Title: MUM2, Protein MUM2, Saccharomyces cerevisiae [P38236]

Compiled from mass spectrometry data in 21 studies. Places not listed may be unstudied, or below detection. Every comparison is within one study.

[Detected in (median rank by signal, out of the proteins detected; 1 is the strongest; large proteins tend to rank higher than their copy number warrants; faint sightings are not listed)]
- meiotic cells  #870 of 2600 (1 study)
- cultured cells  #1800 of 3700 (17 studies, middle half 1500 to 2500)

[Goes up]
- Saccharomyces cerevisiae cells; Hsf1 depletion with Msn2/Msn4 deletion vs wild type, at 42 °C for 60 min: quantified only in Mutant pellet 42C (n=3)
- diploid SK1 budding yeast cells; 5 h vs 0 h in sporulation medium: 1.7x (n=3)

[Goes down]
- wild-type Saccharomyces cerevisiae cells grown in SCD medium; tunicamycin (4 h) vs untreated: 2.2x (n=4)
- chromatin fraction of alpha-factor G1-arrested Saccharomyces cerevisiae cells; Zeocin vs untreated, in wild-type cells: 1.5x (n=3)
- Saccharomyces cerevisiae BY4741 cells; 2 h glycerol at 37°C vs glucose, wild type: 1.5x (n=4)
- Saccharomyces cerevisiae W303-derived yeast cells; atg13 deletion vs wild type, both under nitrogen starvation: 1.7x (n=3)